# Serum proteome of adults hospitalized with severe COVID-19 at admission

Serum was taken from adults admitted to a single Italian hospital with respiratory failure caused by SARS-CoV-2 infection and needing oxygen or mechanical ventilation. This page covers the first blood sample, drawn soon after admission. Serum proteins were digested with trypsin and measured by label-free data-independent acquisition mass spectrometry. The patients include both people who later recovered and people who died.

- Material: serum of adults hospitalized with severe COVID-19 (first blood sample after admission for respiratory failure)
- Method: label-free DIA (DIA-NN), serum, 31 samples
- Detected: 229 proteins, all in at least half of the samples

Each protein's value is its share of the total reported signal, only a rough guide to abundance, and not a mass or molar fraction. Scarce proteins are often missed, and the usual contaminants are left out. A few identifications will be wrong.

| rank | gene name | name | abundance (ppm) | seen in |
| --- | --- | --- | --- | --- |
| 1 | ALB | Albumin | 160000 | 31/31 |
| 2 | IGKC | Immunoglobulin kappa constant | 150000 | 31/31 |
| 3 | IGHG1 | Immunoglobulin heavy constant gamma 1 | 62000 | 31/31 |
| 4 | SERPINA1 | Alpha-1-antitrypsin | 46000 | 31/31 |
| 5 | SERPINA3 | Alpha-1-antichymotrypsin | 36000 | 31/31 |
| 6 | HP/HPR | Haptoglobin | 30000 | 31/31 |
| 7 | IGLL5 | Immunoglobulin lambda-like polypeptide 5 | 27000 | 31/31 |
| 8 | SAA1/SAA2 | Serum amyloid A-1 protein | 27000 | 31/31 |
| 9 | APOA1 | Apolipoprotein A-I | 24000 | 31/31 |
| 10 | IGHA1/IGHA2 | Immunoglobulin heavy constant alpha 1 | 24000 | 31/31 |
| 11 | A2M | Alpha-2-macroglobulin | 23000 | 31/31 |
| 12 | ORM1 | Alpha-1-acid glycoprotein 1 | 23000 | 31/31 |
| 13 | C3 | Complement C3 | 21000 | 31/31 |
| 14 | IGHG2 | Immunoglobulin heavy constant gamma 2 | 19000 | 31/31 |
| 15 | HPX | Hemopexin | 16000 | 31/31 |
| 16 | TF | Serotransferrin | 13000 | 31/31 |
| 17 | IGHM | Immunoglobulin heavy constant mu | 11000 | 31/31 |
| 18 | VTN | Vitronectin | 11000 | 31/31 |
| 19 | CP | Ceruloplasmin | 9500 | 31/31 |
| 20 | ITIH4 | Inter-alpha-trypsin inhibitor heavy chain H4 | 9400 | 31/31 |
| 21 | CFB | Complement factor B | 8400 | 31/31 |
| 22 | APOA2 | Apolipoprotein A-II | 8200 | 31/31 |
| 23 | APOB | Apolipoprotein B-100 | 7900 | 31/31 |
| 24 | C4A/C4B | Complement C4-A | 6800 | 31/31 |
| 25 | AGT | Angiotensinogen | 6800 | 31/31 |
| 26 | C4BPA | C4b-binding protein alpha chain | 6100 | 31/31 |
| 27 | A1BG | Alpha-1B-glycoprotein | 6000 | 31/31 |
| 28 | CLU | Clusterin | 6000 | 31/31 |
| 29 | LRG1 | Leucine-rich alpha-2-glycoprotein | 5800 | 31/31 |
| 30 | SAA2 | Serum amyloid A-2 protein | 5200 | 29/31 |
| 31 | IGHG4 | Immunoglobulin heavy constant gamma 4 | 5000 | 31/31 |
| 32 | C1QC | Complement C1q subcomponent subunit C | 4900 | 31/31 |
| 33 | APOH | Beta-2-glycoprotein 1 | 4900 | 31/31 |
| 34 | SERPING1 | Plasma protease C1 inhibitor | 4900 | 31/31 |
| 35 | APOE | Apolipoprotein E | 4900 | 31/31 |
| 36 | ORM2 | Alpha-1-acid glycoprotein 2 | 4800 | 31/31 |
| 37 | IGKV4-1 | Immunoglobulin kappa variable 4-1 | 4600 | 31/31 |
| 38 | APOC3 | Apolipoprotein C-III | 4300 | 31/31 |
| 39 | KNG1 | Kininogen-1 | 4100 | 31/31 |
| 40 | GC | Vitamin D-binding protein | 4100 | 31/31 |
| 41 | IGLV3-19 | Immunoglobulin lambda variable 3-19 | 4100 | 31/31 |
| 42 | IGKV3-11 | Immunoglobulin kappa variable 3-11 | 3800 | 31/31 |
| 43 | IGLV1-40 | Immunoglobulin lambda variable 1-40 | 3400 | 28/31 |
| 44 | ITIH2 | Inter-alpha-trypsin inhibitor heavy chain H2 | 3400 | 31/31 |
| 45 | CFH | Complement factor H | 3400 | 31/31 |
| 46 | C9 | Complement component C9 | 3300 | 31/31 |
| 47 | PON1 | Serum paraoxonase/arylesterase 1 | 3200 | 31/31 |
| 48 | IGLV3-21 | Immunoglobulin lambda variable 3-21 | 3100 | 31/31 |
| 49 | PLG | Plasminogen | 3100 | 31/31 |
| 50 | AZGP1 | Zinc-alpha-2-glycoprotein | 3000 | 31/31 |
| 51 | IGKV1D-33 | Immunoglobulin kappa variable 1D-33 | 2900 | 31/31 |
| 52 | IGHG3 | Immunoglobulin heavy constant gamma 3 | 2800 | 31/31 |
| 53 | JCHAIN | Immunoglobulin J chain | 2600 | 31/31 |
| 54 | SERPINF2 | Alpha-2-antiplasmin | 2500 | 31/31 |
| 55 | IGKV1-5 | Immunoglobulin kappa variable 1-5 | 2400 | 26/31 |
| 56 | TTR | Transthyretin | 2400 | 31/31 |
| 57 | IGHV3-23 | Immunoglobulin heavy variable 3-23 | 2400 | 31/31 |
| 58 | SERPINC1 | Antithrombin-III | 2200 | 31/31 |
| 59 | C4B | Complement C4-B | 2100 | 31/31 |
| 60 | C1S | Complement C1s subcomponent | 2000 | 31/31 |
| 61 | HRG | Histidine-rich glycoprotein | 2000 | 31/31 |
| 62 | ITIH1 | Inter-alpha-trypsin inhibitor heavy chain H1 | 2000 | 31/31 |
| 63 | IGHV3-7 | Immunoglobulin heavy variable 3-7 | 2000 | 31/31 |
| 64 | APOA4 | Apolipoprotein A-IV | 1900 | 31/31 |
| 65 | ITIH3 | Inter-alpha-trypsin inhibitor heavy chain H3 | 1900 | 31/31 |
| 66 | C5 | Complement C5 | 1900 | 31/31 |
| 67 | SAA4 | Serum amyloid A-4 protein | 1900 | 31/31 |
| 68 | FN1 | Fibronectin | 1800 | 31/31 |
| 69 | HBB | Hemoglobin subunit beta | 1800 | 31/31 |
| 70 | HBA1 | Hemoglobin subunit alpha | 1800 | 31/31 |
| 71 | APCS | Serum amyloid P-component | 1800 | 31/31 |
| 72 | AHSG | Alpha-2-HS-glycoprotein | 1700 | 31/31 |
| 73 | F2 | Prothrombin | 1600 | 31/31 |
| 74 | SERPIND1 | Heparin cofactor 2 | 1400 | 31/31 |
| 75 | IGHV1-2 | Immunoglobulin heavy variable 1-2 | 1400 | 31/31 |
| 76 | APOC2 | Apolipoprotein C-II | 1400 | 31/31 |
| 77 | IGKV1D-12 | Immunoglobulin kappa variable 1D-12 | 1400 | 30/31 |
| 78 | APOC1 | Apolipoprotein C-I | 1300 | 31/31 |
| 79 | LBP | Lipopolysaccharide-binding protein | 1300 | 31/31 |
| 80 | C1QB | Complement C1q subcomponent subunit B | 1200 | 31/31 |
| 81 | CRP | C-reactive protein | 1200 | 30/31 |
| 82 | CPN2 | Carboxypeptidase N subunit 2 | 1100 | 31/31 |
| 83 | SERPINA6 | Corticosteroid-binding globulin | 1100 | 31/31 |
| 84 | IGKV3-20 | Immunoglobulin kappa variable 3-20 | 1100 | 31/31 |
| 85 | PPBP | Platelet basic protein | 1100 | 31/31 |
| 86 | GSN | Gelsolin | 1000 | 31/31 |
| 87 | FGA | Fibrinogen alpha chain | 980 | 31/31 |
| 88 | AFM | Afamin | 960 | 31/31 |
| 89 | HPR | Haptoglobin-related protein | 940 | 30/31 |
| 90 | AMBP | Protein AMBP | 940 | 31/31 |
| 91 | HBD/HBB | Hemoglobin subunit delta | 930 | 31/31 |
| 92 | C8B | Complement component C8 beta chain | 920 | 31/31 |
| 93 | C7 | Complement component C7 | 910 | 31/31 |
| 94 | C8A | Complement component C8 alpha chain | 890 | 31/31 |
| 95 | APOD | Apolipoprotein D | 890 | 31/31 |
| 96 | IGHV3-33 | Immunoglobulin heavy variable 3-33 | 860 | 25/31 |
| 97 | APOL1 | Apolipoprotein L1 | 840 | 31/31 |
| 98 | PROS1 | Vitamin K-dependent protein S | 820 | 31/31 |
| 99 | IGHV3-53 | Immunoglobulin heavy variable 3-53 | 780 | 29/31 |
| 100 | SERPINA7 | Thyroxine-binding globulin | 780 | 31/31 |
| 101 | CFI | Complement factor I | 770 | 31/31 |
| 102 | SERPINF1 | Pigment epithelium-derived factor | 730 | 31/31 |
| 103 | C1R | Complement C1r subcomponent | 710 | 31/31 |
| 104 | C2 | Complement C2 | 700 | 31/31 |
| 105 | APOM | Apolipoprotein M | 680 | 31/31 |
| 106 | VWF | von Willebrand factor | 660 | 31/31 |
| 107 | LUM | Lumican | 630 | 31/31 |
| 108 | ACTBL2 | Beta-actin-like protein 2 | 570 | 30/31 |
| 109 | IGLV1-47 | Immunoglobulin lambda variable 1-47 | 530 | 19/31 |
| 110 | APOF | Apolipoprotein F | 520 | 31/31 |
| 111 | C8G | Complement component C8 gamma chain | 510 | 31/31 |
| 112 | IGFALS | Insulin-like growth factor-binding protein complex acid labile subunit | 510 | 31/31 |
| 113 | CPB2 | Carboxypeptidase B2 | 510 | 31/31 |
| 114 | FCN3 | Ficolin-3 | 500 | 31/31 |
| 115 | IGLV7-43 | Immunoglobulin lambda variable 7-43 | 500 | 29/31 |
| 116 | IGHV1-46 | Immunoglobulin heavy variable 1-46 | 490 | 31/31 |
| 117 | GPX3 | Glutathione peroxidase 3 | 470 | 31/31 |
| 118 | F10 | Coagulation factor X | 460 | 31/31 |
| 119 | C6 | Complement component C6 | 460 | 31/31 |
| 120 | F12 | Coagulation factor XII | 420 | 31/31 |
| 121 | CD5L | CD5 antigen-like | 420 | 17/31 |
| 122 | THBS1 | Thrombospondin-1 | 370 | 31/31 |
| 123 | IGKV2-30 | Immunoglobulin kappa variable 2-30 | 350 | 19/31 |
| 124 | LGALS3BP | Galectin-3-binding protein | 340 | 31/31 |
| 125 | C1QA | Complement C1q subcomponent subunit A | 330 | 31/31 |
| 126 | SERPINA4 | Kallistatin | 330 | 31/31 |
| 127 | CFHR1 | Complement factor H-related protein 1 | 330 | 31/31 |
| 128 | FGG | Fibrinogen gamma chain | 320 | 31/31 |
| 129 | F9 | Coagulation factor IX | 310 | 31/31 |
| 130 | C4BPB | C4b-binding protein beta chain | 300 | 31/31 |
| 131 | FGB | Fibrinogen beta chain | 300 | 30/31 |
| 132 | SERPINA10 | Protein Z-dependent protease inhibitor | 300 | 31/31 |
| 133 | IGHV4-34 | Immunoglobulin heavy variable 4-34 | 300 | 31/31 |
| 134 | FBLN1 | Fibulin-1 | 290 | 31/31 |
| 135 | BTD | Biotinidase | 290 | 31/31 |
| 136 | CPN1 | Carboxypeptidase N catalytic chain | 230 | 31/31 |
| 137 | F5 | Coagulation factor V | 220 | 31/31 |
| 138 | PGLYRP2 | N-acetylmuramoyl-L-alanine amidase | 220 | 31/31 |
| 139 | LYZ | Lysozyme C | 210 | 27/31 |
| 140 | PRG4 | Proteoglycan 4 | 200 | 31/31 |
| 141 | ACTB/ACTG1 | Actin, cytoplasmic 1 | 200 | 28/31 |
| 142 | IGKV1-39 | Immunoglobulin kappa variable 1-39 | 200 | 24/31 |
| 143 | PLTP | Phospholipid transfer protein | 200 | 31/31 |
| 144 | CD14 | Monocyte differentiation antigen CD14 | 190 | 31/31 |
| 145 | C1RL | Complement C1r subcomponent-like protein | 190 | 31/31 |
| 146 | KLKB1 | Plasma kallikrein | 180 | 31/31 |
| 147 | B2M | Beta-2-microglobulin | 180 | 26/31 |
| 148 | LCAT | Phosphatidylcholine-sterol acyltransferase | 170 | 28/31 |
| 149 | CFD | Complement factor D | 170 | 30/31 |
| 150 | CLEC3B | Tetranectin | 170 | 31/31 |
| 151 | TGFBI | Transforming growth factor-beta-induced protein ig-h3 | 170 | 31/31 |
| 152 | MBL2 | Mannose-binding protein C | 160 | 30/31 |
| 153 | IGHV4-39 | Immunoglobulin heavy variable 4-39 | 160 | 20/31 |
| 154 | PIGR | Polymeric immunoglobulin receptor | 160 | 28/31 |
| 155 | IGHV2-70 | Immunoglobulin heavy variable 2-70 | 150 | 24/31 |
| 156 | IGKV1-17 | Immunoglobulin kappa variable 1-17 | 140 | 23/31 |
| 157 | IGKV2D-28 | Immunoglobulin kappa variable 2D-28 | 140 | 28/31 |
| 158 | PFN1 | Profilin-1 | 130 | 27/31 |
| 159 | PON3 | Serum paraoxonase/lactonase 3 | 130 | 17/31 |
| 160 | ECM1 | Extracellular matrix protein 1 | 130 | 27/31 |
| 161 | MASP2 | Mannan-binding lectin serine protease 2 | 130 | 26/31 |
| 162 | FETUB | Fetuin-B | 120 | 27/31 |
| 163 | CNDP1 | Beta-Ala-His dipeptidase | 120 | 27/31 |
| 164 | IGLV6-57 | Immunoglobulin lambda variable 6-57 | 110 | 22/31 |
| 165 | LCP1 | Plastin-2 | 110 | 30/31 |
| 166 | GP1BA | Platelet glycoprotein Ib alpha chain | 110 | 29/31 |
| 167 | PZP | Pregnancy zone protein | 100 | 25/31 |
| 168 | IGKV3-15 | Immunoglobulin kappa variable 3-15 | 100 | 28/31 |
| 169 | CFHR5 | Complement factor H-related protein 5 | 100 | 21/31 |
| 170 | IGLV2-11 | Immunoglobulin lambda variable 2-11 | 91 | 24/31 |
| 171 | FCN2 | Ficolin-2 | 90 | 22/31 |
| 172 | MASP1 | Mannan-binding lectin serine protease 1 | 88 | 23/31 |
| 173 | SHBG | Sex hormone-binding globulin | 87 | 31/31 |
| 174 | QSOX1 | Sulfhydryl oxidase 1 | 87 | 26/31 |
| 175 | CST3 | Cystatin-C | 77 | 24/31 |
| 176 | LPA | Apolipoprotein(a) | 75 | 23/31 |
| 177 | IGHV4OR15-8 | Putative V-set and immunoglobulin domain-containing-like protein IGHV4OR15-8 | 74 | 21/31 |
| 178 | BCHE | Cholinesterase | 70 | 31/31 |
| 179 | PROC | Vitamin K-dependent protein C | 68 | 31/31 |
| 180 | TAGLN2 | Transgelin-2 | 67 | 18/31 |
| 181 | GPLD1 | Phosphatidylinositol-glycan-specific phospholipase D | 66 | 26/31 |
| 182 | CA1 | Carbonic anhydrase 1 | 64 | 24/31 |
| 183 | RBP4 | Retinol-binding protein 4 | 63 | 19/31 |
| 184 | APOC4 | Apolipoprotein C-IV | 62 | 24/31 |
| 185 | ATRN | Attractin | 61 | 31/31 |
| 186 | H4C1 | Histone H4 | 59 | 20/31 |
| 187 | PROZ | Vitamin K-dependent protein Z | 56 | 28/31 |
| 188 | SELENOP | Selenoprotein P | 54 | 25/31 |
| 189 | IGHD | Immunoglobulin heavy constant delta | 53 | 23/31 |
| 190 | SELL | L-selectin | 52 | 26/31 |
| 191 | VASN | Vasorin | 48 | 23/31 |
| 192 | LDHB | L-lactate dehydrogenase B chain | 41 | 27/31 |
| 193 | HGFAC | Hepatocyte growth factor activator serine protease | 39 | 23/31 |
| 194 | LYVE1 | Lymphatic vessel endothelial hyaluronic acid receptor 1 | 39 | 25/31 |
| 195 | VCAM1 | Vascular cell adhesion protein 1 | 35 | 26/31 |
| 196 | PRTN3 | Myeloblastin | 33 | 22/31 |
| 197 | F13B | Coagulation factor XIII B chain | 31 | 27/31 |
| 198 | MMRN1 | Multimerin-1 | 31 | 25/31 |
| 199 | MMP9 | Matrix metalloproteinase-9 | 30 | 25/31 |
| 200 | CETP | Cholesteryl ester transfer protein | 28 | 20/31 |
| 201 | HABP2 | Factor VII-activating protease | 27 | 22/31 |
| 202 | CDH5 | Cadherin-5 | 26 | 23/31 |
| 203 | PCYOX1 | Prenylcysteine oxidase 1 | 26 | 25/31 |
| 204 | SERPINA5 | Plasma serine protease inhibitor | 24 | 26/31 |
| 205 | PPIA | Peptidyl-prolyl cis-trans isomerase A | 24 | 21/31 |
| 206 | F11 | Coagulation factor XI | 19 | 22/31 |
| 207 | LCN2 | Neutrophil gelatinase-associated lipocalin | 19 | 20/31 |
| 208 | TNC | Tenascin | 19 | 20/31 |
| 209 | SFTPB | Pulmonary surfactant-associated protein B | 18 | 18/31 |
| 210 | H2BC12/H2BC11/H2BC17/… | Histone H2B type 1-K | 17 | 16/31 |
| 211 | FCGBP | IgGFc-binding protein | 16 | 18/31 |
| 212 | CAT | Catalase | 14 | 20/31 |
| 213 | APMAP | Adipocyte plasma membrane-associated protein | 14 | 18/31 |
| 214 | ALDOB | Fructose-bisphosphate aldolase B | 13 | 17/31 |
| 215 | CHL1 | Neural cell adhesion molecule L1-like protein | 13 | 17/31 |
| 216 | VASP | Vasodilator-stimulated phosphoprotein | 13 | 17/31 |
| 217 | ANPEP | Aminopeptidase N | 12 | 20/31 |
| 218 | MST1 | Hepatocyte growth factor-like protein | 11 | 21/31 |
| 219 | TFRC | Transferrin receptor protein 1 | 10 | 19/31 |
| 220 | GGH | Gamma-glutamyl hydrolase | 9.7 | 17/31 |
| 221 | HSPA5 | Endoplasmic reticulum chaperone BiP | 9.2 | 16/31 |
| 222 | MAN1A1 | Mannosyl-oligosaccharide 1,2-alpha-mannosidase IA | 9.2 | 18/31 |
| 223 | GAPDH | Glyceraldehyde-3-phosphate dehydrogenase | 8.1 | 17/31 |
| 224 | NCAM1 | Neural cell adhesion molecule 1 | 6.9 | 18/31 |
| 225 | ADIPOQ | Adiponectin | 6.8 | 17/31 |
| 226 | F13A1 | Coagulation factor XIII A chain | 6.5 | 20/31 |
| 227 | BASP1 | Brain acid soluble protein 1 | 6.1 | 19/31 |
| 228 | TGOLN2 | Trans-Golgi network integral membrane protein 2 | 6.1 | 21/31 |
| 229 | NRP1 | Neuropilin-1 | 1.6 | 16/31 |

Albumin, immunoglobulins and classic liver-made plasma proteins lead the list, as expected for serum. Acute-phase reactants such as serum amyloid A (SAA1/SAA2), alpha-1-antichymotrypsin and alpha-1-acid glycoprotein rank unusually high, in keeping with strong systemic inflammation. Several immunoglobulin variable-region entries reflect the antibody repertoire. Values are each protein's share of the total measured protein signal, not absolute concentrations.